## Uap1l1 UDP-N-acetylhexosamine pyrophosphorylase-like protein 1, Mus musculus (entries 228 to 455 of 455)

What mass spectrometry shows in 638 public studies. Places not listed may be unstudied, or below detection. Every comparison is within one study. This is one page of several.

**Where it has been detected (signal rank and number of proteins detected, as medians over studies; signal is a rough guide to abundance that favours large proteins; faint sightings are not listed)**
- CD8+ T cells [no. 2700 of 6800 (10 studies, middle half 2200 to 3200)]
- prefrontal cortex [no. 2500 of 5600 (4 studies, 1600 to 2700)]
- olfactory bulb [no. 1900 of 3200 (2 studies, 1800 to 1900)]
- cortico-hippocampal neurons [no. 2000 of 3800 (1 study)]
- colon (Mus musculus with Citrobacter rodentium) [no. 2300 of 4700 (1 study)]
- bone marrow pro/pre-B cells [no. 2200 of 4200 (1 study)]
- cerebellum [no. 2600 of 6000 (7 studies, 1300 to 4100)]
- mammary tumor cells [no. 1800 of 2800 (2 studies, 1700 to 1900)]
- mini-oocytes [no. 2700 of 6000 (1 study)]
- ventral tegmental area [no. 2000 of 3200 (1 study)]
- frontal cortex [no. 2300 of 4200 (1 study)]
- hippocampus [no. 2500 of 5300 (22 studies, middle half 2100 to 2700)]
- right ventricle [no. 2500 of 4900 (3 studies, 2200 to 2500)]
- fetal liver HSPCs [no. 2200 of 3800 (1 study)]
- MII oocytes [no. 2600 of 5200 (2 studies, 2500 to 2600)]
- right atrium [no. 2600 of 5500 (2 studies, 1700 to 3600)]
- MutuDC cells [no. 2800 of 6400 (1 study)]
- spinal cord [no. 2100 of 3400 (4 studies, 1100 to 2400)]
- rectus femoris muscle [no. 1900 of 2700 (1 study)]
- muscle-tendon junction [no. 2100 of 3400 (1 study)]
- retinal progenitor cells [no. 2500 of 4700 (1 study)]
- heart [no. 2500 of 4800 (16 studies, middle half 1800 to 2900)]
- muscle stem cells [no. 2800 of 5900 (2 studies, 2500 to 3100)]
- lens [no. 2100 of 3200 (1 study)]
- heart left ventricle [no. 2500 of 4600 (2 studies, 2000 to 3100)]
- activated splenocytes [no. 2600 of 5000 (1 study)]
- gastric epithelial cells [no. 2500 of 4400 (1 study)]
- full-grown oocytes [no. 2400 of 4200 (1 study)]
- striatum [no. 2900 of 5700 (7 studies, 1600 to 4300)]
- lymph node T cells [no. 3200 of 7000 (1 study)]
- Th2 cells [no. 3300 of 7200 (2 studies, 2600 to 3900)]
- cytotoxic T cells [no. 3100 of 6600 (5 studies, 2400 to 3400)]
- hepatocytes [no. 3400 of 7600 (3 studies, 1100 to 4300)]
- embryo [no. 3000 of 5400 (2 studies, 2900 to 3000)]
- inhibitory forebrain neurons [no. 2500 of 3800 (1 study)]
- mesangial cells [no. 2400 of 3500 (1 study)]
- kidney medullary cells [no. 2700 of 4200 (1 study)]
- T-cell blasts [no. 2700 of 4100 (1 study)]
- activated CD4+ T cells [no. 2900 of 4800 (1 study)]
- GT1-7 cells [no. 2600 of 3700 (1 study)]
- cardiac outflow tract [no. 3400 of 6200 (1 study)]
- round spermatids [no. 3400 of 6100 (2 studies)]
- Paneth cells [no. 3000 of 4600 (1 study)]
- retina [no. 3700 of 7300 (3 studies, 3000 to 4000)]
- Paneth cells (Mus musculus with Salmonella enterica) [no. 3000 of 4600 (1 study)]
- cortical neurons [no. 3600 of 6200 (4 studies, 3400 to 4900)]
- cortical neurons (Mus musculus with West Nile virus) [no. 3400 of 4800 (1 study)]
- cardiomyocytes [no. 3900 of 5800 (2 studies, 3700 to 4000)]
- mammary xenograft tumor (Homo sapiens with Mus musculus) [no. 5300 of 8300 (1 study)]
- hippocampal graft (Homo sapiens with Mus musculus) [no. 5200 of 7600 (1 study)]
- embryo head [no. 5100 of 7400 (1 study)]

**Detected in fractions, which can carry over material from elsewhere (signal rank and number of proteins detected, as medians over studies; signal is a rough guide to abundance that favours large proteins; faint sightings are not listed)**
- MIN6 cells, culture medium [no. 35 of 1100 (1 study)]
- bone marrow neutrophils, neutrophil extracellular traps [no. 240 of 4600 (1 study)]
- cancer-associated fibroblasts, culture medium [no. 220 of 3400 (1 study)]
- MH-S cells, extracellular vesicles [no. 270 of 4300 (1 study)]
- Renca cells, extracellular vesicles [no. 120 of 840 (1 study)]
- bone marrow, cytoplasm [no. 370 of 7300 (1 study)]
- 9091 pancreatic cancer cells, culture medium [no. 270 of 2700 (1 study)]
- C2C12 cells, cytoplasm [no. 440 of 6900 (1 study)]
- bone marrow neutrophils, neutrophil extracellular traps (Mus musculus with SFTS virus) [no. 350 of 4200 (1 study)]
- bone marrow-derived macrophages, culture medium [no. 200 of 1200 (1 study)]
- Tm1 cells, culture medium [no. 180 of 940 (1 study)]
- dermal microvascular endothelial cells, extracellular vesicles [no. 380 of 3300 (1 study)]
- Melan-a cells, culture medium [no. 200 of 850 (1 study)]
- bone marrow-derived macrophages, extracellular vesicles [no. 190 of 830 (1 study)]
- hepatic stellate cells, cytosol [no. 380 of 3100 (1 study)]
- iKras PDAC cells, OOPS organic phase [no. 360 of 2600 (1 study)]
- pancreatic cancer cells, culture medium [no. 370 of 2800 (1 study)]
- reprogrammed hepatocytes, culture medium [no. 300 of 1700 (1 study)]
- 8661 pancreatic cancer cells, culture medium [no. 380 of 2600 (1 study)]
- primary myoblasts, cytoplasm [no. 490 of 3800 (1 study)]
- gonadal white adipocytes, culture medium [no. 720 of 6900 (1 study)]
- embryonic fibroblasts, cytoplasm [no. 400 of 2000 (1 study)]
- MIN6 cells, extracellular vesicles [no. 310 of 1100 (1 study)]
- small intestinal epithelial cells, cytosol [no. 770 of 4900 (1 study)]
- iKras PDAC cells, RNA-bound proteins (OOPS interface) [no. 530 of 2200 (1 study)]
- lung, extracellular vesicles [no. 740 of 3600 (1 study)]
- brain endothelial cells, culture medium [no. 560 of 2000 (1 study)]
- tail tendon, soluble fraction [no. 670 of 2600 (1 study)]
- brain endothelial cells, extracellular vesicles [no. 1000 of 4900 (1 study)]
- astrocytes, culture medium [no. 1000 of 3400 (1 study)]
- bone marrow, membranes [no. 1700 of 8500 (1 study)]
- lung, nuclear extract [no. 1800 of 7400 (1 study)]
- kidney, nuclear extract [no. 1800 of 7200 (1 study)]
- hippocampus, cytosol [no. 1900 of 7800 (1 study)]
- cerebral cortex, cytosol [no. 2000 of 8200 (1 study)]
- brain microvessels, microvascular fragments [no. 2400 of 9100 (1 study)]

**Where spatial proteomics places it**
- cytosol [kidney, liver, E14TG2a cells]

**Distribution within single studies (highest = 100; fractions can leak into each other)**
- left atrium 100, right atrium 99, right ventricle 49, left ventricle 45
- kidney 100, liver 46, brain 32
- kidney 100, lung 88, spleen 81, thymus 21
- blastocyst 100, morula 70, 8-cell embryo 60, 4-cell embryo 40, down to MII oocytes 24
- BV-2 cells 100, cultured microglia 66, microglia 22
- kidney 100, brain 35, liver 33
- kidney 100, spleen 95, bone marrow 86, lung 74, down to heart 20
- sciatic nerve 100, paw skin 37, dorsal root ganglion 32, dorsal spinal cord 24
- fractions of 4T1 cells: large extracellular vesicles 100, small extracellular vesicles 82, 2800 g pellet 60, blebbisomes 39, down to motile vesicles 14

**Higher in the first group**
- 3T3-L1 adipocytes differentiated in culture | Lactobacillus reuteri lysate vs untreated, day 8 of differentiation | 1.5x (n=4)
- mouse oocytes and preimplantation embryos | 8-cell embryo vs 4-cell embryo | 1.5x (n=3)
- secreted proteins in concentrated culture supernatant of mouse 9091 pancreatic cancer cells | trametinib plus nintedanib (3 days) vs untreated | 2x (n=3)
- secreted proteins in concentrated culture supernatant of mouse 9091 pancreatic cancer cells | trametinib plus nintedanib (7 days) vs untreated | 1.7x (n=3)
- aorta arch of adult male Ldlr-/- mice | high-fat diet vs normal chow diet | 1.8x (n=5)
- aorta segments of adult male Apoe-/- mice | angiotensin II infusion vs saline | 3.5x (n=48)
- aorta segments of adult male Ldlr-/- mice | angiotensin II infusion vs saline | 2x (n=48)
- aorta of Ldlr-deficient mice | high-fat diet vs regular chow diet, 6 months | 3.9x (n=4)
- mouse Ba/F3 cells expressing FLT3-ITD with the insertion in the juxtamembrane domain | quizartinib (24 h) vs untreated | 1.6x (n=4)
- subcellular fractions of mouse Ba/F3 cells expressing FLT3-ITD in the juxtamembrane domain | midostaurin (100 nM, 24 h) vs untreated | 1.9x (n=3)
- blastocysts from C57BL/6J female x PWK/PhJ male mice, cultured in vitro from 8-cell embryos vs full-grown oocytes of C57BL/6J female mice | blastocyst vs full-grown oocyte | 11x (n=2)
- single pre-implantation mouse embryos | mTOR inhibitor (2 days) vs normal E4.5 | 1.6x (n=5)
- single pre-implantation mouse embryos | mTOR inhibitor (5 days) vs normal E4.5 | 2.1x (n=4)
- cytoplasmic fraction of bone marrow cells from INR leukemic mice co-cultured with bone marrow endothelial cells | Compound 27 Elovl1 inhibitor (5 days) vs vehicle | 1.6x (n=3)
- brown adipose tissue of adult mice | germline Ucp1 knockout vs wild type | 1.5x (n=8)
- interscapular brown adipose tissue of mice | high-fat diet vs normal chow diet | 2.1x (n=4)
- brown adipose tissue of mice | Emc3 knockout vs floxed control | 1.8x (n=3)
- colon of adult C57BL/6 mice | DSS-induced colitis vs healthy control | 1.9x (n=2)
- corpus callosum of mice | lysolecithin lesion at 7 dpi vs no injection | 2.3x (n=4)
- corpus callosum of mice | lysolecithin lesion at 14 dpi vs no injection | 2.4x (n=5)
- cultured mouse cells with wild-type ZNG1 | Beng50 vs untreated, wild-type cells | 1.6x (n=4)
- mouse embryonic fibroblasts and early iPSC colonies during reprogramming with Yamanaka factors | day 3 vs day 0 of reprogramming, CYLD-deficient | 1.9x (n=3)
- immortalized mouse embryonic fibroblasts | Lonp1 siRNA knockdown vs non-targeting siRNA, both in Clpp knockout cells | 1.7x (n=3)
- 46C mouse embryonic stem cells | 2i + LIF medium vs serum + LIF medium | 1.6x (n=2)
- epididymal visceral white adipose tissue of mice | 8 weeks high-fat diet vs 8 weeks regular chow | 4.7x (n=5)
- epididymal visceral white adipose tissue of mice | 4 weeks high-fat diet then 4 weeks chow vs 8 weeks regular chow | 4.2x (n=5)
- mouse EPP2 pancreatic cancer cells with doxycycline-induced Cas9 | Elp3 knockout vs control, both DMSO | 1.9x (n=5)
- mouse EPP2 pancreatic cancer cells with doxycycline-induced Cas9 | Ctu1 knockout vs control, both with 50 nM rapamycin | 2.4x (n=5)
- mouse EPP2 pancreatic cancer cells with doxycycline-induced Cas9 | Elp3 knockout vs control, both with 50 nM rapamycin | 2.4x (n=5)
- mouse EPP2 pancreatic cancer cells with doxycycline-induced Cas9 | 50 nM rapamycin (40 h) vs DMSO in Ctu1 knockout cells | 2.9x (n=5)
- mouse EPP2 pancreatic cancer cells with doxycycline-induced Cas9 | 50 nM rapamycin (40 h) vs DMSO in Elp3 knockout cells | 2.2x (n=5)
- gastrocnemius muscle of adult male mice | COX10 knockout vs wild type | 1.9x (n=3)
- mouse embryonic stem cell-derived gastruloids | 72 h vs 0 h | 1.6x (n=3)
- medium conditioned for 24 h by gonadal white adipose tissue adipocytes from high-fat-diet-fed mice | medium from Atg7 knockout adipocytes vs medium from wild type adipocytes, both on high-fat diet | 2x (n=4)
- heart tissue of mice | heterozygous Chchd10 mutant knock-in vs wild type | 1.8x (n=4)
- heart of young mice | cardiac-specific Cox10 knockout vs wild type | 1.7x (n=5)
- mouse HL-1 cardiomyocyte cells | hypoxia (10% O2) 48 h vs normoxia | 2.5x (n=3)
- neutrophils differentiated from mouse Hoxb8 cells for 4 days vs mouse Hoxb8 cell-derived progenitors, before differentiation | day 4 neutrophils vs day 0 progenitors, control cells | 1.6x (n=3)
- mini-gut organoids grown from mouse Lgr5+ intestinal stem cells in Matrigel | differentiated enterocyte-like state (Wnt inhibition with IWP-2) vs crypt-like state (Wnt stimulation with CHIR99021) | 2.2x (n=3)
- mini-gut organoids grown in Matrigel from mouse Lgr5+ intestinal stem cells | differentiated (Wnt inhibition, IWP-2) vs crypt-like (Wnt stimulation, CHIR99021) | 2.2x (n=3)
- mouse kidney medullary (KM) cells | ethanol vs untreated, in Bbs4 knockout cells | 1.7x (n=3)
- Slc33a1 knockout KPK mouse lung cancer cells | Slc33a1 knockout with empty vector vs Slc33a1 cDNA add-back | 1.4x (n=3)
- whole lenses of postnatal day 1 C57BL/6J mice | K6W-Ub transgenic vs wild type, at postnatal day 1 | 1.5x (n=3)
- whole lenses of postnatal day 30 C57BL/6J mice vs whole lenses of postnatal day 1 C57BL/6J mice | postnatal day 30 vs postnatal day 1, wild type | 1.5x (n=3)
- livers of 5-week-old HyD-LIR flox/flox mice | hepatocyte-specific HyD-LIR-Venus expression (Alb-Cre) vs HyD-LIR flox/flox control without Cre | 5.6x
- liver of mice | CDAHFD vs regular chow | 2.1x (n=6)
- liver of male C57BL/6 mice | CCl4 vs olive oil control | 1.4x (n=3)
- livers of adult female mice after 24 h fasting | hepatocyte Tsc1 knockout vs wild type | 1.7x (n=4)
- livers of adult female mice after 24 h fasting | hepatocyte Tsc1 knockout with RagA GTP vs wild type | 1.6x (n=4)
- liver of mice | advanced NASH (fibrotic) vs normal | 4x (n=8)
- liver of aged male C57BL/6J mice | polypharmacy vs untreated control | 1.8x (n=8)
- liver of Ldlr-deficient mice | high-fat diet vs regular chow diet, 3 months | 5.5x (n=6)
- liver of Ldlr-deficient mice | high-fat diet vs regular chow diet, 6 months | 6x (n=6)
- liver of mice | liver-specific Lonp1 knockout vs wild type | 2.9x (n=3)
- cytoplasmic fraction of livers from 3-month-old C57BL/6 mice | hepatocyte-specific Atg7 knockout vs control | 11x
- cytoplasmic fraction of livers from 3-month-old C57BL/6 mice | hepatocyte Atg7 knockout with p62 S351A vs control | 7.8x
- cytoplasmic fraction of livers from 3-month-old C57BL/6 mice | hepatocyte Atg7 knockout with p62 T352A vs control | 2.9x
- liver of mice | long-acting glucagon analogue vs vehicle, chow diet | 2.1x (n=4)
- liver of adult male mice | fast food-mimicking diet vs low-fat diet, both at 22 °C for 24 weeks | 3.7x (n=6)
- liver of mice | high-fat diet vs normal chow diet | 2.6x (n=8)
- lung tissue of mice | bleomycin vs saline, in Vcan heterozygous mice | 1.9x (n=3)
- quiescent primary lung fibroblasts from mice, grown to confluence in culture | 450 mOsm/l medium vs 350 mOsm/l control, both at 37 °C | 1.5x (n=2)
- quiescent primary lung fibroblasts from mice, grown to confluence in culture | 32 °C vs 37 °C, both in 350 mOsm/l medium | 1.3x (n=2)
- neural stem cells differentiated in culture from mouse E14 embryonic stem cells | Mettl9 knockout vs wild type | 3.7x (n=3)
- pancreatic islets of female mice | beta-cell Vps41 knockout vs floxed control | 3.4x (n=3)
- proximal colon of mice | treated vs untreated | 1.7x (n=8)
- right ventricle of mice | Pkp2 conditional knockout vs control | 1.3x (n=5)
- tibialis anterior skeletal muscle of adult mice | p300/CBP double knockout (day 5) vs wild type | 1.4x (n=3)
- small intestinal crypts of young mice | dietary restriction vs ad libitum feeding | 1.7x (n=4)
- spleen of C57BL/6J mice | 4 weeks vs 1 week of age | 1.8x (n=10)
- testis of 11-month-old male mice | human aromatase overexpression (AROM+) vs wild type | 5x (n=3)

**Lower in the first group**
- primary B cells from mouse lymph nodes, activated in culture | LPS + IL-4 stimulation vs naive | 1.5x (n=3)
- splenic CD23+ B cells from mice, purified and stimulated in vitro | TLR9 ligand added vs none, in wild-type B cells stimulated with anti-IgM and anti-CD40 | 1.7x (n=4)
- splenic CD23+ B cells from mice, purified and stimulated in vitro | TLR9 ligand added vs none, in Rock1 knockout B cells stimulated with anti-IgM and anti-CD40 | 1.7x (n=4)
- primary CD4+ T cells from mice transduced with an empty vector | CD3/CD28 activation for 24 h vs non-stimulated, empty vector | 1.6x (n=4)
- primary CD4+ T cells from mice transduced with an empty vector | CD3/CD28 activation for 48 h vs non-stimulated, empty vector | 2.3x (n=4)
- CD8+ T cells from wild-type mice | CD3/CD28 stimulation for 48 h vs not stimulated, Foxk1 knockout | 2.2x (n=4)
- cochleae of male BALB/c mice vs cochleae of adult male BALB/c mice | neonatal vs normal-hearing adult | 2.1x (n=3)
- EpCAM+ colonic epithelial cells sorted from distal colon of C57BL/6 mice | wild-type C. rodentium-attached cells (6 dpi) vs uninfected | 2.9x (n=3)
- EpCAM+ colonic epithelial cells sorted from distal colon of C57BL/6 mice | CRM12 C. rodentium-attached cells (6 dpi) vs uninfected | 3.3x (n=3)
- mouse embryonic fibroblasts and early iPSC colonies during reprogramming with Yamanaka factors | CYLD-deficient vs wild-type, day 4 of reprogramming | 1.6x (n=3)
- mouse embryonic stem cells (E14TG2a) differentiated towards epiblast-like cells | 24 h of epiblast-like cell induction vs untreated | 2.1x (n=4)
- mouse embryonic stem cells (E14TG2a) differentiated towards epiblast-like cells | 48 h of epiblast-like cell induction vs untreated | 5.5x (n=4)
- mouse embryonic stem cells (E14TG2a) differentiated towards epiblast-like cells | 72 h of epiblast-like cell induction vs untreated | 2.8x (n=4)
- mouse E14Tg2a embryonic stem cells | serum/LIF steady state vs 2iL ground state | 2.8x (n=3)
- mouse E14Tg2a embryonic stem cells | epiblast-like stem cells (72 h) vs 2iL ground state | 4.3x (n=3)
- mouse E14Tg2a embryonic stem cells | 2iL to serum/LIF for 1 day vs 2iL | 1.6x (n=3)
- mouse E14Tg2a embryonic stem cells | 2iL to serum/LIF for 3 days vs 2iL | 4.2x (n=3)
- mouse E14Tg2a embryonic stem cells | 2iL to serum/LIF for 7 days vs 2iL | 2.3x (n=3)
- epiblast-like cells differentiated for 48 h from mouse J1 embryonic stem cells vs naive mouse J1 embryonic stem cells cultured in 2i/LIF | epiblast-like cells (48 h differentiation) vs naive embryonic stem cells, both wild type | 3.7x (n=3)
- mouse embryonic stem cell-derived gastruloids | 48 h vs 0 h | 3.5x (n=3)
- conditioned medium (secretome) of cultured wild-type mouse hepatocytes | TGFB1 vs untreated, in wild-type hepatocytes | quantified only in WT control (n=4)
- RNA-crosslinked protein interface fraction (OOPS) of mouse iKras pancreatic ductal adenocarcinoma cells | Kras G12D induction (doxycycline 24 h) vs uninduced | 2x (n=6)
- organic phase (non-RNA-bound) protein fraction (OOPS) of mouse iKras pancreatic ductal adenocarcinoma cells | Kras G12D induction (doxycycline 24 h) vs uninduced | 1.6x (n=8)
- immortalized mouse macrophages (wild type) | LPS (24 h) vs untreated | 1.6x (n=3)
- immortalized mouse macrophages with CRISPR MARCKS knockout | LPS (24 h) vs untreated, in MARCKS knockout cells | 1.7x (n=3)
- intestinal epithelial cells isolated from the colon of mice | wild-type Citrobacter rodentium infection vs uninfected | 1.5x (n=2)
- leukemia stem cell-enriched GFP+Kit+ bone marrow cells from mice transplanted with LSK cells transduced with an oncogene | AML1-ETO-driven vs MLL-AF9-driven leukemia | 1.9x (n=4)
- liver of C57BL/6J mice | 4 weeks vs 1 week of age | 2.5x (n=10)
- liver of male C57BL/6J mice | cold (5 °C) vs thermoneutral (30 °C), 3 weeks | 1.6x (n=8)
- cytoplasmic fraction of livers from 3-month-old C57BL/6 mice | p62 T352A knock-in vs p62 wild type, both with hepatocyte Atg7 knockout | 3.9x
- mouse MBEC4 brain microvascular endothelial cells | low arginine vs normal arginine medium, both with DMSO | 1.6x (n=3)
- oocytes isolated from mouse ovaries | postnatal day 5 vs day 2 | 2.2x (n=6)
- sorted male germ cells from mouse testis | zygotene vs leptotene spermatocytes | 1.7x (n=3)
- murine T cells | hypoxia vs normoxia, wild type | 1.8x (n=4)
- in vitro polarised CD4+ T cells from spleen and lymph nodes of mice | pathogenic Th2 (TSLP + anti-GITR) vs classical Th2 polarisation, in HDAC1 knockout cells | 1.4x (n=4)

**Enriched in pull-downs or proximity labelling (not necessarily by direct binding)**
- BiCAP GFP-trap pull-downs of FAM134B1-Venus fragment complexes from C2C12 myotubes | doxycycline-induced V2 complementation vs no doxycycline | 2.9x (n=4)
- BiCAP GFP-trap pull-downs of FAM134B1-Venus fragment complexes from C2C12 myotubes | FAM134B1/FAM134B2 complex pull-down vs uninduced control | 2.7x (n=4)
- streptavidin pull-downs from biotin-labelled mouse IMCD3 cells | cilia-targeted BioID2 vs BioID2 alone, both wild type | quantified only in cilia-BioID2 WT (n=6, technical repeats)
- streptavidin pull-downs from mouse IMCD3 cells expressing BioID2 fusion constructs | cilia-targeted BioID2 vs BioID2 alone, in Dlg1 knockout cells | quantified only in cilia-BioID2 Dlg1 KO (n=6, technical repeats)

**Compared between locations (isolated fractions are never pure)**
- extracellular vesicles from mouse 4T1 breast cancer cells | MoVes vs small EVs | 5.1x lower (n=3)
- extracellular vesicles from mouse 4T1 breast cancer cells | MoVes vs large EVs | 8x lower (n=3)
- FACS-sorted cells from mouse embryonic stem cell-derived gastruloids | BFP-positive vs reporter-negative cells | 1.9x higher (n=3)
- FACS-sorted cells from mouse embryonic stem cell-derived gastruloids | GFP-positive vs reporter-negative cells | 1.5x higher (n=3)
- FACS-sorted cells from mouse embryonic stem cell-derived gastruloids | RFP-positive vs reporter-negative cells | 2.6x higher (n=3)
- Mus musculus | kidney vs brain | 3.1x higher (n=2)
- Mus musculus | kidney vs brain | 2.8x higher (n=2)
- Mus musculus nuclear extract | kidney vs liver, ZT4 | 6.6x higher (n=3)
- Mus musculus nuclear extract | kidney vs liver, ZT7 | 11x higher (n=3)
- Mus musculus nuclear extract | kidney vs liver, ZT10 | 9.5x higher (n=3)
- heart tissue of mice | left atrium vs left ventricle | 1.9x higher (n=3)
- Mus musculus | Lgr5-high cells vs Lgr5-low cells | 1.6x lower (n=12)
- Mus musculus | liver vs brain | 1.5x higher (n=2)
- Mus musculus nuclear extract | lung vs liver, ZT7 | 9.5x higher (n=3)
- Mus musculus nuclear extract | lung vs liver, ZT10 | 2.7x higher (n=3)
- Mus musculus | sorted mast cells vs total peritoneal exudate cells | 3.5x higher (n=6)
- heart tissue of mice | right atrium vs right ventricle | 1.9x higher (n=3)
- Mus musculus | epithelial cell-enriched fraction vs whole jejunum tissue | 1.6x higher (n=9)
- Mus musculus T-cell blasts | exosomes vs parental cell lysate | 4.7x higher (n=3)
- Mus musculus | thymus vs spleen | 4.4x lower (n=3)

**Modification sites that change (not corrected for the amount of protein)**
- S490 phosphorylation (Q3TW96): ULK1/ULK2 double knockout mouse embryonic fibroblasts | HBSS starvation (1 h) vs fed DMEM, in ULK1-re-expressing cells | 1.9x lower (n=5)